# LPI 16:0

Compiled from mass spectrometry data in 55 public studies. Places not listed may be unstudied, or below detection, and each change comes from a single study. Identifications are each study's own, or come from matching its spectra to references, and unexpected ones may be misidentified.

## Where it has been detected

blood plasma (Homo sapiens) — 10 studies
liver (Mus musculus) — 6 studies
blood serum (Homo sapiens) — 4 studies
feces (Homo sapiens) — 3 studies
feces (Mus musculus) — 3 studies
cerebral cortex (Mus musculus) — 3 studies
blood plasma (Mus musculus) — 3 studies
blood serum (Mus musculus) — 3 studies
HEK293 cells (Homo sapiens) — 2 studies
heart (Mus musculus) — 2 studies
brain (Mus musculus) — 2 studies
cecal contents (Mus musculus) — 2 studies
basal ganglia (Mus musculus) — 2 studies
cerebellum (Mus musculus) — 2 studies
hippocampus (Mus musculus) — 2 studies
hypothalamus (Mus musculus) — 2 studies
medulla (Mus musculus) — 2 studies
midbrain (Mus musculus) — 2 studies
olfactory bulb (Mus musculus) — 2 studies
pons (Mus musculus) — 2 studies
thalamus (Mus musculus) — 2 studies
bulb (Allium sativum) — 1 study
skeletal muscle (Bos taurus) — 1 study
fruit (Fragaria x ananassa) — 1 study
brain organoids (Homo sapiens) — 1 study
intestinal lumen (Homo sapiens) — 1 study
stool (Homo sapiens) — 1 study
blood (Homo sapiens) — 1 study
HAP1 cells (Homo sapiens) — 1 study
iPSC-derived microglia (Homo sapiens) — 1 study
RCC4 cells (Homo sapiens) — 1 study
leaf (Lactuca sativa) — 1 study
adrenal gland (Mus musculus) — 1 study
brown adipose tissue (Mus musculus) — 1 study
eye (Mus musculus) — 1 study
kidney (Mus musculus) — 1 study
small intestine (Mus musculus) — 1 study
testis (Mus musculus) — 1 study
lung (Mus musculus) — 1 study
cecal contents (Mus musculus with Clostridioides difficile) — 1 study
epididymal adipose tissue (Mus musculus) — 1 study
skeletal muscle (Mus musculus) — 1 study
blood (Mus musculus) — 1 study
blood plasma (Mus musculus with Plasmodium chabaudi) — 1 study
entorhinal cortex (Mus musculus) — 1 study
primary visual cortex (Mus musculus) — 1 study
cortical neurons (Mus musculus) — 1 study
cecum (Mus musculus with Escherichia coli) — 1 study
cecum (Mus musculus) — 1 study
ear skin (Mus musculus) — 1 study
colon contents (Mus musculus) — 1 study
Neuro2A cells (Mus musculus) — 1 study
colon mucosa (Mus musculus) — 1 study
inguinal adipose tissue (Mus musculus) — 1 study
perigonadal adipose tissue (Mus musculus) — 1 study
stomach contents (Mus musculus) — 1 study
proximal small intestine contents (Mus musculus) — 1 study
mid small intestine contents (Mus musculus) — 1 study
distal small intestine contents (Mus musculus) — 1 study
colon (Mus musculus) — 1 study
liver tumor (Mus musculus) — 1 study
CD8+ T cells (Mus musculus) — 1 study
cortex (Mus musculus) — 1 study
leaf (Ocimum basilicum) — 1 study
blood plasma (Rattus norvegicus) — 1 study

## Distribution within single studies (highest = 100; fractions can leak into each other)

Mus musculus: olfactory bulb 100, cerebral cortex 80, midbrain 78, cerebellum 65, down to basal ganglia 40

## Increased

30 h after C. difficile challenge vs before challenge, in cecal content of cefoperazone-treated adult C57BL/6 mice: 2.1x (n=7)
amoxicillin vs vehicle, in luminal contents of the cecum of C57BL/6 mice: 5.3x (n=6)
amoxicillin vs vehicle, in luminal contents of the colon of C57BL/6 mice: 2.2x (n=5)
Fads2 knockout vs wild type, in eye of 8-10 week old male C57BL/6J mice: 1.6x (n=3)
Fads2 knockout vs wild type, in liver of 8-10 week old male C57BL/6J mice: 2.1x (n=3)

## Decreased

G6pd knockout vs G6pd control, in activated splenic naive CD8+ T cells from male C57BL/6J mice, cultured with anti-CD3, anti-CD28 and IL-2 for 24 h: 94x (n=3)
restraint stress (collected 45 min later) vs naive, in caecal contents of adult male conventional C57BL/6J mice: 1.9x (n=7)
restraint stress (collected immediately) vs naive, in caecal contents of adult male colonized germ-free C57BL/6J mice: 2.5x (n=7)
ozone (2 ppm, 3 h) vs room air in WT mice, in lungs of 10-week-old female WT C57BL/6J mice: 1.6x (n=8)
aged (112 weeks) vs young (8 weeks), in femoral muscle of male C57BL/6J mice: 1.6x (n=5)